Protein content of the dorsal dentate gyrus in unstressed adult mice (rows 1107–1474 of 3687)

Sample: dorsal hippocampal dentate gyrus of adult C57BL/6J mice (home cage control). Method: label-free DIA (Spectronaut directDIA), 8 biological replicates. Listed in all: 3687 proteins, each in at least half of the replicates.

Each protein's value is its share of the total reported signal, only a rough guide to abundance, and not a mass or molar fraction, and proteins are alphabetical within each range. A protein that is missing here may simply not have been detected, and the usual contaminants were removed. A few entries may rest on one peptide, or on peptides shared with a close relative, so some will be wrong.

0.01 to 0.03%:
{"Gene name": "Abhd16a", "Name": "Phosphatidylserine lipase ABHD16A"}
{"Gene name": "Ablim2", "Name": "Actin-binding LIM protein 2"}
{"Gene name": "Acad9", "Name": "Complex I assembly factor ACAD9, mitochondrial"}
{"Gene name": "Acadm", "Name": "Medium-chain specific acyl-CoA dehydrogenase, mitochondrial"}
{"Gene name": "Acyp1", "Name": "Acylphosphatase-1"}
{"Gene name": "Adam22", "Name": "Disintegrin and metalloproteinase domain-containing protein 22"}
{"Gene name": "Akr7a2", "Name": "Aflatoxin B1 aldehyde reductase member 2"}
{"Gene name": "Aldh1b1", "Name": "Aldehyde dehydrogenase X, mitochondrial"}
{"Gene name": "Aldh9a1", "Name": "4-trimethylaminobutyraldehyde dehydrogenase"}
{"Gene name": "Ank3", "Name": "Ankyrin-3"}
{"Gene name": "Apmap", "Name": "Adipocyte plasma membrane-associated protein"}
{"Gene name": "Arfgap1", "Name": "ADP-ribosylation factor GTPase-activating protein 1"}
{"Gene name": "Arl8b", "Name": "ADP-ribosylation factor-like protein 8B"}
{"Gene name": "Atad3a", "Name": "ATPase family AAA domain-containing protein 3A"}
{"Gene name": "Atp1b3", "Name": "Sodium/potassium-transporting ATPase subunit beta-3"}
{"Gene name": "Atp5if1", "Name": "ATPase inhibitor, mitochondrial"}
{"Gene name": "Bub3", "Name": "Mitotic checkpoint protein BUB3"}
{"Gene name": "Cacna1e", "Name": "Voltage-dependent R-type calcium channel subunit alpha-1E"}
{"Gene name": "Cacnb1", "Name": "Voltage-dependent L-type calcium channel subunit beta-1"}
{"Gene name": "Cacybp", "Name": "Calcyclin-binding protein"}
{"Gene name": "Cadm4", "Name": "Cell adhesion molecule 4"}
{"Gene name": "Cbr3", "Name": "Carbonyl reductase [NADPH] 3"}
{"Gene name": "Ccar2", "Name": "Cell cycle and apoptosis regulator protein 2"}
{"Gene name": "Ccsap", "Name": "Centriole, cilia and spindle-associated protein"}
{"Gene name": "Cend1", "Name": "Cell cycle exit and neuronal differentiation protein 1"}
{"Gene name": "Chmp4b", "Name": "Charged multivesicular body protein 4b"}
{"Gene name": "Ckm", "Name": "Creatine kinase M-type"}
{"Gene name": "Cnksr2", "Name": "Connector enhancer of kinase suppressor of ras 2"}
{"Gene name": "Cnn3", "Name": "Calponin-3"}
{"Gene name": "Copa", "Name": "Coatomer subunit alpha"}
{"Gene name": "Cops3", "Name": "COP9 signalosome complex subunit 3"}
{"Gene name": "Cops4", "Name": "COP9 signalosome complex subunit 4"}
{"Gene name": "Cops7a", "Name": "COP9 signalosome complex subunit 7a"}
{"Gene name": "Copz1", "Name": "Coatomer subunit zeta-1"}
{"Gene name": "Csde1", "Name": "Cold shock domain-containing protein E1"}
{"Gene name": "Cspg5", "Name": "Chondroitin sulfate proteoglycan 5"}
{"Gene name": "Cul5", "Name": "Cullin-5"}
{"Gene name": "Cyb5r1", "Name": "NADH-cytochrome b5 reductase 1"}
{"Gene name": "Dclk2", "Name": "Serine/threonine-protein kinase DCLK2"}
{"Gene name": "Dctn4", "Name": "Dynactin subunit 4"}
{"Gene name": "Dgkb", "Name": "Diacylglycerol kinase beta"}
{"Gene name": "Dgkg", "Name": "Diacylglycerol kinase gamma"}
{"Gene name": "Dgkz", "Name": "Diacylglycerol kinase zeta"}
{"Gene name": "Dhrs1", "Name": "Dehydrogenase/reductase SDR family member 1"}
{"Gene name": "Dlgap3", "Name": "Disks large-associated protein 3"}
{"Gene name": "Dnaja1", "Name": "DnaJ homolog subfamily A member 1"}
{"Gene name": "Dnajc5", "Name": "DnaJ homolog subfamily C member 5"}
{"Gene name": "Dpp10", "Name": "Inactive dipeptidyl peptidase 10"}
{"Gene name": "Dync1i1", "Name": "Cytoplasmic dynein 1 intermediate chain 1"}
{"Gene name": "Dynlrb1", "Name": "Dynein light chain roadblock-type 1"}
{"Gene name": "Dynlt3", "Name": "Dynein light chain Tctex-type 3"}
{"Gene name": "Ehd1", "Name": "EH domain-containing protein 1"}
{"Gene name": "Ehd4", "Name": "EH domain-containing protein 4"}
{"Gene name": "Eif3a", "Name": "Eukaryotic translation initiation factor 3 subunit A"}
{"Gene name": "Eif4a1", "Name": "Eukaryotic initiation factor 4A-I"}
{"Gene name": "Eif4a2", "Name": "Eukaryotic initiation factor 4A-II"}
{"Gene name": "Eif4e", "Name": "Eukaryotic translation initiation factor 4E"}
{"Gene name": "Elfn2", "Name": "Protein phosphatase 1 regulatory subunit 29"}
{"Gene name": "Enoph1", "Name": "Enolase-phosphatase E1"}
{"Gene name": "Ensa", "Name": "Alpha-endosulfine"}
{"Gene name": "Epb41l2", "Name": "Band 4.1-like protein 2"}
{"Gene name": "Ephx2", "Name": "Bifunctional epoxide hydrolase 2"}
{"Gene name": "Epn2", "Name": "Epsin-2"}
{"Gene name": "Ewsr1", "Name": "RNA-binding protein EWS"}
{"Gene name": "Exoc8", "Name": "Exocyst complex component 8"}
{"Gene name": "Ezr", "Name": "Ezrin"}
{"Gene name": "Farsb", "Name": "Phenylalanine--tRNA ligase beta subunit"}
{"Gene name": "Fech", "Name": "Ferrochelatase, mitochondrial"}
{"Gene name": "Fkbp3", "Name": "Peptidyl-prolyl cis-trans isomerase FKBP3"}
{"Gene name": "Fkbp4", "Name": "Peptidyl-prolyl cis-trans isomerase FKBP4"}
{"Gene name": "Flot2", "Name": "Flotillin-2"}
{"Gene name": "Gabbr2", "Name": "Gamma-aminobutyric acid type B receptor subunit 2"}
{"Gene name": "Gabra1", "Name": "Gamma-aminobutyric acid receptor subunit alpha-1"}
{"Gene name": "Gabra5", "Name": "Gamma-aminobutyric acid receptor subunit alpha-5"}
{"Gene name": "Gabrb3", "Name": "Gamma-aminobutyric acid receptor subunit beta-3"}
{"Gene name": "Gad1", "Name": "Glutamate decarboxylase 1"}
{"Gene name": "Gas7", "Name": "Growth arrest-specific protein 7"}
{"Gene name": "Gdap1l1", "Name": "Ganglioside-induced differentiation-associated protein 1-like 1"}
{"Gene name": "Gdpd1", "Name": "Lysophospholipase D GDPD1"}
{"Gene name": "Glrx3", "Name": "Glutaredoxin-3"}
{"Gene name": "Glrx5", "Name": "Glutaredoxin-related protein 5, mitochondrial"}
{"Gene name": "Gmps", "Name": "GMP synthase [glutamine-hydrolyzing]"}
{"Gene name": "Gnai3", "Name": "Guanine nucleotide-binding protein G(i) subunit alpha-3"}
{"Gene name": "Gpc1", "Name": "Glypican-1"}
{"Gene name": "Grk2", "Name": "Beta-adrenergic receptor kinase 1"}
{"Gene name": "Grm5", "Name": "Metabotropic glutamate receptor 5"}
{"Gene name": "Hagh", "Name": "Hydroxyacylglutathione hydrolase, mitochondrial"}
{"Gene name": "Hdgf", "Name": "Hepatoma-derived growth factor"}
{"Gene name": "Ipo7", "Name": "Importin-7"}
{"Gene name": "Isoc2a", "Name": "Isochorismatase domain-containing protein 2A"}
{"Gene name": "Kcnd2", "Name": "A-type voltage-gated potassium channel KCND2"}
{"Gene name": "Kcnq2", "Name": "Potassium voltage-gated channel subfamily KQT member 2"}
{"Gene name": "Khdrbs1", "Name": "KH domain-containing, RNA-binding, signal transduction-associated protein 1"}
{"Gene name": "Kif5c", "Name": "Kinesin heavy chain isoform 5C"}
{"Gene name": "Kras", "Name": "GTPase KRas"}
{"Gene name": "Ksr1", "Name": "Kinase suppressor of Ras 1"}
{"Gene name": "Lancl2", "Name": "LanC-like protein 2"}
{"Gene name": "Lmna", "Name": "Prelamin-A/C"}
{"Gene name": "Lrrc47", "Name": "Leucine-rich repeat-containing protein 47"}
{"Gene name": "Lrrc59", "Name": "Leucine-rich repeat-containing protein 59"}
{"Gene name": "Lrrc7", "Name": "Leucine-rich repeat-containing protein 7"}
{"Gene name": "Lynx1", "Name": "Ly-6/neurotoxin-like protein 1"}
{"Gene name": "Map1s", "Name": "Microtubule-associated protein 1S"}
{"Gene name": "Map6d1", "Name": "MAP6 domain-containing protein 1"}
{"Gene name": "Mff", "Name": "Mitochondrial fission factor"}
{"Gene name": "Mfn2", "Name": "Mitofusin-2"}
{"Gene name": "Mlf2", "Name": "Myeloid leukemia factor 2"}
{"Gene name": "Mpi", "Name": "Mannose-6-phosphate isomerase"}
{"Gene name": "Mtcl3", "Name": "Microtubule cross-linking factor 3"}
{"Gene name": "Ncam2", "Name": "Neural cell adhesion molecule 2"}
{"Gene name": "Ndufa11", "Name": "NADH dehydrogenase [ubiquinone] 1 alpha subcomplex subunit 11"}
{"Gene name": "Ndufs5", "Name": "NADH dehydrogenase [ubiquinone] iron-sulfur protein 5"}
{"Gene name": "Necab2", "Name": "N-terminal EF-hand calcium-binding protein 2"}
{"Gene name": "Nedd8", "Name": "Ubiquitin-like protein NEDD8"}
{"Gene name": "Nfu1", "Name": "NFU1 iron-sulfur cluster scaffold homolog, mitochondrial"}
{"Gene name": "Nif3l1", "Name": "NIF3-like protein 1"}
{"Gene name": "Nit1", "Name": "Deaminated glutathione amidase"}
{"Gene name": "Nmt1", "Name": "Glycylpeptide N-tetradecanoyltransferase 1"}
{"Gene name": "Nptxr", "Name": "Neuronal pentraxin receptor"}
{"Gene name": "Ntrk3", "Name": "NT-3 growth factor receptor"}
{"Gene name": "Nudc", "Name": "Nuclear migration protein nudC"}
{"Gene name": "Nudt21", "Name": "Cleavage and polyadenylation specificity factor subunit 5"}
{"Gene name": "Oxsr1", "Name": "Serine/threonine-protein kinase OSR1"}
{"Gene name": "Paics", "Name": "Bifunctional phosphoribosylaminoimidazole carboxylase/phosphoribosylaminoimidazole succinocarboxamide synthetase"}
{"Gene name": "Paip1", "Name": "Polyadenylate-binding protein-interacting protein 1"}
{"Gene name": "Pakap", "Name": "PALM2-AKAP2 fusion protein"}
{"Gene name": "Pcbp2", "Name": "Poly(rC)-binding protein 2"}
{"Gene name": "Pcyox1", "Name": "Prenylcysteine oxidase 1"}
{"Gene name": "Pdcd6ip", "Name": "Programmed cell death 6-interacting protein"}
{"Gene name": "Pde2a", "Name": "cGMP-dependent 3',5'-cyclic phosphodiesterase"}
{"Gene name": "Pepd", "Name": "Xaa-Pro dipeptidase"}
{"Gene name": "Pfas", "Name": "Phosphoribosylformylglycinamidine synthase"}
{"Gene name": "Pitpnm1", "Name": "Membrane-associated phosphatidylinositol transfer protein 1"}
{"Gene name": "Plcd1", "Name": "1-phosphatidylinositol 4,5-bisphosphate phosphodiesterase delta-1"}
{"Gene name": "Plxna4", "Name": "Plexin-A4"}
{"Gene name": "Prkcd", "Name": "Protein kinase C delta type"}
{"Gene name": "Psd", "Name": "PH and SEC7 domain-containing protein 1"}
{"Gene name": "Psd3", "Name": "PH and SEC7 domain-containing protein 3"}
{"Gene name": "Psmb3", "Name": "Proteasome subunit beta type-3"}
{"Gene name": "Psmd1", "Name": "26S proteasome non-ATPase regulatory subunit 1"}
{"Gene name": "Psmd11", "Name": "26S proteasome non-ATPase regulatory subunit 11"}
{"Gene name": "Psmd13", "Name": "26S proteasome non-ATPase regulatory subunit 13"}
{"Gene name": "Psmd14", "Name": "26S proteasome non-ATPase regulatory subunit 14"}
{"Gene name": "Psmd4", "Name": "26S proteasome non-ATPase regulatory subunit 4"}
{"Gene name": "Psmd8", "Name": "26S proteasome non-ATPase regulatory subunit 8"}
{"Gene name": "Psmd9", "Name": "26S proteasome non-ATPase regulatory subunit 9"}
{"Gene name": "Pspc1", "Name": "Paraspeckle component 1"}
{"Gene name": "Psph", "Name": "Phosphoserine phosphatase"}
{"Gene name": "Pygl", "Name": "Glycogen phosphorylase, liver form"}
{"Gene name": "Rab1b", "Name": "Ras-related protein Rab-1B"}
{"Gene name": "Rab35", "Name": "Ras-related protein Rab-35"}
{"Gene name": "Rab3gap2", "Name": "Rab3 GTPase-activating protein non-catalytic subunit"}
{"Gene name": "Rab5b", "Name": "Ras-related protein Rab-5B"}
{"Gene name": "Rab5c", "Name": "Ras-related protein Rab-5C"}
{"Gene name": "Rab8b", "Name": "Ras-related protein Rab-8B"}
{"Gene name": "Rgs14", "Name": "Regulator of G-protein signaling 14"}
{"Gene name": "Rheb", "Name": "GTP-binding protein Rheb"}
{"Gene name": "Rimbp2", "Name": "RIMS-binding protein 2"}
{"Gene name": "Rpl19", "Name": "Large ribosomal subunit protein eL19"}
{"Gene name": "Rpl26", "Name": "Large ribosomal subunit protein uL24"}
{"Gene name": "Rpl31", "Name": "Large ribosomal subunit protein eL31"}
{"Gene name": "Rps28", "Name": "Small ribosomal subunit protein eS28"}
{"Gene name": "RTRAF", "Name": "RNA transcription, translation and transport factor protein"}
{"Gene name": "Sacm1l", "Name": "Phosphatidylinositol-3-phosphatase SAC1"}
{"Gene name": "Scp2", "Name": "Sterol carrier protein 2"}
{"Gene name": "Sdhc", "Name": "Succinate dehydrogenase cytochrome b560 subunit, mitochondrial"}
{"Gene name": "Sf3b1", "Name": "Splicing factor 3B subunit 1"}
{"Gene name": "Sh3bgrl2", "Name": "SH3 domain-binding glutamic acid-rich-like protein 2"}
{"Gene name": "Sik3", "Name": "Serine/threonine-protein kinase SIK3"}
{"Gene name": "Slc30a3", "Name": "Probable proton-coupled zinc antiporter SLC30A3"}
{"Gene name": "Slc6a7", "Name": "Sodium-dependent proline transporter"}
{"Gene name": "Slc7a5", "Name": "Large neutral amino acids transporter small subunit 1"}
{"Gene name": "Snap47", "Name": "Synaptosomal-associated protein 47"}
{"Gene name": "Snrnp70", "Name": "U1 small nuclear ribonucleoprotein 70 kDa"}
{"Gene name": "Snu13", "Name": "NHP2-like protein 1"}
{"Gene name": "Snx27", "Name": "Sorting nexin-27"}
{"Gene name": "Sorbs2", "Name": "Sorbin and SH3 domain-containing protein 2"}
{"Gene name": "Sptb", "Name": "Spectrin beta chain, erythrocytic"}
{"Gene name": "Syt12", "Name": "Synaptotagmin-12"}
{"Gene name": "Syt7", "Name": "Synaptotagmin-7"}
{"Gene name": "Tars1", "Name": "Threonine--tRNA ligase 1, cytoplasmic"}
{"Gene name": "Tbc1d24", "Name": "TBC1 domain family member 24"}
{"Gene name": "Tbcb", "Name": "Tubulin-folding cofactor B"}
{"Gene name": "Timm29", "Name": "Mitochondrial import inner membrane translocase subunit Tim29"}
{"Gene name": "Timm50", "Name": "Mitochondrial import inner membrane translocase subunit TIM50"}
{"Gene name": "Tln2", "Name": "Talin-2"}
{"Gene name": "Tmx4", "Name": "Thioredoxin-related transmembrane protein 4"}
{"Gene name": "Tomm22", "Name": "Mitochondrial import receptor subunit TOM22 homolog"}
{"Gene name": "Tomm40", "Name": "Mitochondrial import receptor subunit TOM40 homolog"}
{"Gene name": "Trappc5", "Name": "Trafficking protein particle complex subunit 5"}
{"Gene name": "Trim2", "Name": "Tripartite motif-containing protein 2"}
{"Gene name": "Txnrd1", "Name": "Thioredoxin reductase 1, cytoplasmic"}
{"Gene name": "Ube2i", "Name": "SUMO-conjugating enzyme UBC9"}
{"Gene name": "Uso1", "Name": "General vesicular transport factor p115"}
{"Gene name": "Wasf3", "Name": "Actin-binding protein WASF3"}
{"Gene name": "Wbp2", "Name": "WW domain-binding protein 2"}
{"Gene name": "Wdr13", "Name": "WD repeat-containing protein 13"}
{"Gene name": "Yeats2", "Name": "YEATS domain-containing protein 2"}

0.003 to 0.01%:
{"Gene": "Abhd12", "Description": "Lysophosphatidylserine lipase ABHD12"}
{"Gene": "Acad8", "Description": "Isobutyryl-CoA dehydrogenase, mitochondrial"}
{"Gene": "Acadvl", "Description": "Very long-chain specific acyl-CoA dehydrogenase, mitochondrial"}
{"Gene": "Acat2", "Description": "Acetyl-CoA acetyltransferase, cytosolic"}
{"Gene": "Aco1", "Description": "Cytoplasmic aconitate hydratase"}
{"Gene": "Acot11", "Description": "Acyl-coenzyme A thioesterase 11"}
{"Gene": "Acot9", "Description": "Acyl-coenzyme A thioesterase 9, mitochondrial"}
{"Gene": "Actr1b", "Description": "Beta-centractin"}
{"Gene": "Adam23", "Description": "Disintegrin and metalloproteinase domain-containing protein 23"}
{"Gene": "Ak2", "Description": "Adenylate kinase 2, mitochondrial"}
{"Gene": "Aldh4a1", "Description": "Delta-1-pyrroline-5-carboxylate dehydrogenase, mitochondrial"}
{"Gene": "Alg2", "Description": "Alpha-1,3/1,6-mannosyltransferase ALG2"}
{"Gene": "Ap1m1", "Description": "AP-1 complex subunit mu-1"}
{"Gene": "Arcn1", "Description": "Coatomer subunit delta"}
{"Gene": "Arsb", "Description": "Arylsulfatase B"}
{"Gene": "Astn1", "Description": "Astrotactin-1"}
{"Gene": "Atad1", "Description": "Outer mitochondrial transmembrane helix translocase"}
{"Gene": "Atxn10", "Description": "Ataxin-10"}
{"Gene": "Bcl2l13", "Description": "Bcl-2-like protein 13"}
{"Gene": "Bles03", "Description": "UPF0696 protein C11orf68 homolog"}
{"Gene": "Blvra", "Description": "Biliverdin reductase A"}
{"Gene": "Cask", "Description": "Peripheral plasma membrane protein CASK"}
{"Gene": "Ccny", "Description": "Cyclin-Y"}
{"Gene": "Cds2", "Description": "Phosphatidate cytidylyltransferase 2"}
{"Gene": "Chchd6", "Description": "MICOS complex subunit Mic25"}
{"Gene": "Chrm1", "Description": "Muscarinic acetylcholine receptor M1"}
{"Gene": "Ckap5", "Description": "Cytoskeleton-associated protein 5"}
{"Gene": "Cmpk2", "Description": "UMP-CMP kinase 2, mitochondrial"}
{"Gene": "Coasy", "Description": "Bifunctional coenzyme A synthase"}
{"Gene": "Copb2", "Description": "Coatomer subunit beta'"}
{"Gene": "Coro7", "Description": "Coronin-7"}
{"Gene": "Crtc1", "Description": "CREB-regulated transcription coactivator 1"}
{"Gene": "Ctsb", "Description": "Cathepsin B"}
{"Gene": "Cygb", "Description": "Cytoglobin"}
{"Gene": "Cyrib", "Description": "CYFIP-related Rac1 interactor B"}
{"Gene": "Dbt", "Description": "Lipoamide acyltransferase component of branched-chain alpha-keto acid dehydrogenase complex, mitochondrial"}
{"Gene": "Dcaf7", "Description": "DDB1- and CUL4-associated factor 7"}
{"Gene": "Ddx17", "Description": "Probable ATP-dependent RNA helicase DDX17"}
{"Gene": "Ddx6", "Description": "Probable ATP-dependent RNA helicase DDX6"}
{"Gene": "Dlg1", "Description": "Disks large homolog 1"}
{"Gene": "Eif3b", "Description": "Eukaryotic translation initiation factor 3 subunit B"}
{"Gene": "Eif4g2", "Description": "Eukaryotic translation initiation factor 4 gamma 2"}
{"Gene": "Eipr1", "Description": "EARP and GARP complex-interacting protein 1"}
{"Gene": "Exog", "Description": "Nuclease EXOG, mitochondrial"}
{"Gene": "Fam98b", "Description": "Protein FAM98B"}
{"Gene": "Fau", "Description": "Ubiquitin-like FUBI-ribosomal protein eS30 fusion protein"}
{"Gene": "Fn3krp", "Description": "Ketosamine-3-kinase"}
{"Gene": "Gak", "Description": "Cyclin-G-associated kinase"}
{"Gene": "Gart", "Description": "Trifunctional purine biosynthetic protein adenosine-3"}
{"Gene": "Gatd1", "Description": "Glutamine amidotransferase-like class 1 domain-containing protein 1"}
{"Gene": "Gcdh", "Description": "Glutaryl-CoA dehydrogenase, mitochondrial"}
{"Gene": "Gclc", "Description": "Glutamate--cysteine ligase catalytic subunit"}
{"Gene": "Ggct", "Description": "Gamma-glutamylcyclotransferase"}
{"Gene": "Gmppb", "Description": "Mannose-1-phosphate guanylyltransferase catalytic subunit beta"}
{"Gene": "Gmpr", "Description": "GMP reductase 1"}
{"Gene": "Gng13", "Description": "Guanine nucleotide-binding protein G(I)/G(S)/G(O) subunit gamma-13"}
{"Gene": "Gnl1", "Description": "Guanine nucleotide-binding protein-like 1"}
{"Gene": "Golga3", "Description": "Golgin subfamily A member 3"}
{"Gene": "Gorasp2", "Description": "Golgi reassembly-stacking protein 2"}
{"Gene": "Grin2a", "Description": "Glutamate receptor ionotropic, NMDA 2A"}
{"Gene": "Grm3", "Description": "Metabotropic glutamate receptor 3"}
{"Gene": "Gss", "Description": "Glutathione synthetase"}
{"Gene": "Gucy1b1", "Description": "Guanylate cyclase soluble subunit beta-1"}
{"Gene": "Guk1", "Description": "Guanylate kinase"}
{"Gene": "Hacd3", "Description": "Very-long-chain (3R)-3-hydroxyacyl-CoA dehydratase 3"}
{"Gene": "Hebp1", "Description": "Heme-binding protein 1"}
{"Gene": "Hepacam", "Description": "Hepatic and glial cell adhesion molecule"}
{"Gene": "Hibch", "Description": "3-hydroxyisobutyryl-CoA hydrolase, mitochondrial"}
{"Gene": "Hmgcs1", "Description": "Hydroxymethylglutaryl-CoA synthase, cytoplasmic"}
{"Gene": "Hnrnph2", "Description": "Heterogeneous nuclear ribonucleoprotein H2"}
{"Gene": "Hsd17b12", "Description": "Very-long-chain 3-oxoacyl-CoA reductase"}
{"Gene": "Hsd17b4", "Description": "Peroxisomal multifunctional enzyme type 2"}
{"Gene": "Inpp1", "Description": "Inositol polyphosphate 1-phosphatase"}
{"Gene": "Inpp4a", "Description": "Inositol polyphosphate-4-phosphatase type I A"}
{"Gene": "Ipo5", "Description": "Importin-5"}
{"Gene": "Isyna1", "Description": "Inositol-3-phosphate synthase 1"}
{"Gene": "Kalrn", "Description": "Kalirin"}
{"Gene": "Kars1", "Description": "Lysine--tRNA ligase"}
{"Gene": "Kif21a", "Description": "Kinesin-like protein KIF21A"}
{"Gene": "Klc1", "Description": "Kinesin light chain 1"}
{"Gene": "Lypla1", "Description": "Acyl-protein thioesterase 1"}
{"Gene": "Macrod1", "Description": "ADP-ribose glycohydrolase MACROD1"}
{"Gene": "Map2k4", "Description": "Dual specificity mitogen-activated protein kinase kinase 4"}
{"Gene": "Map7d1", "Description": "MAP7 domain-containing protein 1"}
{"Gene": "Mapre2", "Description": "Microtubule-associated protein RP/EB family member 2"}
{"Gene": "Mccc2", "Description": "Methylcrotonoyl-CoA carboxylase beta chain, mitochondrial"}
{"Gene": "Mecp2", "Description": "Methyl-CpG-binding protein 2"}
{"Gene": "Mecr", "Description": "Enoyl-[acyl-carrier-protein] reductase, mitochondrial"}
{"Gene": "Mink1", "Description": "Misshapen-like kinase 1"}
{"Gene": "Msn", "Description": "Moesin"}
{"Gene": "Mtdh", "Description": "Protein LYRIC"}
{"Gene": "Mtmr2", "Description": "Phosphatidylinositol-3,5-bisphosphate 3-phosphatase MTMR2"}
{"Gene": "Mtnd4", "Description": "NADH-ubiquinone oxidoreductase chain 4"}
{"Gene": "Mtor", "Description": "Serine/threonine-protein kinase mTOR"}
{"Gene": "Mtpn", "Description": "Myotrophin"}
{"Gene": "Myl6", "Description": "Myosin light polypeptide 6"}
{"Gene": "Nap1l1", "Description": "Nucleosome assembly protein 1-like 1"}
{"Gene": "Ndufa3", "Description": "NADH dehydrogenase [ubiquinone] 1 alpha subcomplex subunit 3"}
{"Gene": "Nebl", "Description": "LIM zinc-binding domain-containing Nebulette"}
{"Gene": "Negr1", "Description": "Neuronal growth regulator 1"}
{"Gene": "Nfs1", "Description": "Cysteine desulfurase"}
{"Gene": "Nrn1", "Description": "Neuritin"}
{"Gene": "Nrxn3", "Description": "Neurexin-3"}
{"Gene": "Ntrk2", "Description": "BDNF/NT-3 growth factors receptor"}
{"Gene": "Pdcd10", "Description": "Programmed cell death protein 10"}
{"Gene": "Pdcd5", "Description": "Programmed cell death protein 5"}
{"Gene": "Pdk2", "Description": "[Pyruvate dehydrogenase (acetyl-transferring)] kinase isozyme 2, mitochondrial"}
{"Gene": "Pfdn2", "Description": "Prefoldin subunit 2"}
{"Gene": "Pgrmc2", "Description": "Membrane-associated progesterone receptor component 2"}
{"Gene": "Pitpna", "Description": "Phosphatidylinositol transfer protein alpha isoform"}
{"Gene": "Plcl2", "Description": "Inactive phospholipase C-like protein 2"}
{"Gene": "Pls3", "Description": "Plastin-3"}
{"Gene": "Ppa2", "Description": "Inorganic pyrophosphatase 2, mitochondrial"}
{"Gene": "Ppfia2", "Description": "Liprin-alpha-2"}
{"Gene": "Praf2", "Description": "PRA1 family protein 2"}
{"Gene": "Psmd3", "Description": "26S proteasome non-ATPase regulatory subunit 3"}
{"Gene": "Psmd5", "Description": "26S proteasome non-ATPase regulatory subunit 5"}
{"Gene": "Psmd6", "Description": "26S proteasome non-ATPase regulatory subunit 6"}
{"Gene": "Rab21", "Description": "Ras-related protein Rab-21"}
{"Gene": "Rad23b", "Description": "UV excision repair protein RAD23 homolog B"}
{"Gene": "Rangap1", "Description": "Ran GTPase-activating protein 1"}
{"Gene": "Rap2a", "Description": "Ras-related protein Rap-2a"}
{"Gene": "Rapgef4", "Description": "Rap guanine nucleotide exchange factor 4"}
{"Gene": "Rpl28", "Description": "Large ribosomal subunit protein eL28"}
{"Gene": "Rpl35a", "Description": "Large ribosomal subunit protein eL33"}
{"Gene": "Rpl38", "Description": "Large ribosomal subunit protein eL38"}
{"Gene": "Rps23", "Description": "Small ribosomal subunit protein uS12"}
{"Gene": "Rps7", "Description": "Small ribosomal subunit protein eS7"}
{"Gene": "Ruvbl1", "Description": "RuvB-like 1"}
{"Gene": "Ruvbl2", "Description": "RuvB-like 2"}
{"Gene": "Sae1", "Description": "SUMO-activating enzyme subunit 1"}
{"Gene": "Scn2b", "Description": "Sodium channel regulatory subunit beta-2"}
{"Gene": "Sec14l2", "Description": "SEC14-like protein 2"}
{"Gene": "Serpinb6", "Description": "Serpin B6"}
{"Gene": "Setd7", "Description": "Histone-lysine N-methyltransferase SETD7"}
{"Gene": "Sf3b3", "Description": "Splicing factor 3B subunit 3"}
{"Gene": "Sh3gl2", "Description": "Endophilin-A1"}
{"Gene": "Shank2", "Description": "SH3 and multiple ankyrin repeat domains protein 2"}
{"Gene": "Slc1a4", "Description": "Neutral amino acid transporter A"}
{"Gene": "Slc7a14", "Description": "Solute carrier family 7 member 14"}
{"Gene": "Smap2", "Description": "Stromal membrane-associated protein 2"}
{"Gene": "Smpd3", "Description": "Sphingomyelin phosphodiesterase 3"}
{"Gene": "Sms", "Description": "Spermine synthase"}
{"Gene": "Snrpe", "Description": "Small nuclear ribonucleoprotein E"}
{"Gene": "Snx2", "Description": "Sorting nexin-2"}
{"Gene": "Sord", "Description": "Sorbitol dehydrogenase"}
{"Gene": "Ssb", "Description": "Lupus La protein homolog"}
{"Gene": "Stk39", "Description": "STE20/SPS1-related proline-alanine-rich protein kinase"}
{"Gene": "Strn4", "Description": "Striatin-4"}
{"Gene": "Syne2", "Description": "Nesprin-2"}
{"Gene": "Tecpr1", "Description": "Tectonin beta-propeller repeat-containing protein 1"}
{"Gene": "Tf", "Description": "Serotransferrin"}
{"Gene": "Tmem30a", "Description": "Cell cycle control protein 50A"}
{"Gene": "Tmem35a", "Description": "Novel acetylcholine receptor chaperone"}
{"Gene": "Tnks1bp1", "Description": "182 kDa tankyrase-1-binding protein"}
{"Gene": "Tomm34", "Description": "Mitochondrial import receptor subunit TOM34"}
{"Gene": "Trappc4", "Description": "Trafficking protein particle complex subunit 4"}
{"Gene": "Trim3", "Description": "Tripartite motif-containing protein 3"}
{"Gene": "Tsn", "Description": "Translin"}
{"Gene": "Ube2l3", "Description": "Ubiquitin-conjugating enzyme E2 L3"}
{"Gene": "Ubxn6", "Description": "UBX domain-containing protein 6"}
{"Gene": "Usp14", "Description": "Ubiquitin carboxyl-terminal hydrolase 14"}
{"Gene": "Vars1", "Description": "Valine--tRNA ligase"}
{"Gene": "Vcl", "Description": "Vinculin"}
{"Gene": "Vps26a", "Description": "Vacuolar protein sorting-associated protein 26A"}
{"Gene": "Vps45", "Description": "Vacuolar protein sorting-associated protein 45"}
{"Gene": "Vps4a", "Description": "Vacuolar protein sorting-associated protein 4A"}
{"Gene": "Vps51", "Description": "Vacuolar protein sorting-associated protein 51 homolog"}
{"Gene": "Xpo1", "Description": "Exportin-1"}
{"Gene": "Xpo7", "Description": "Exportin-7"}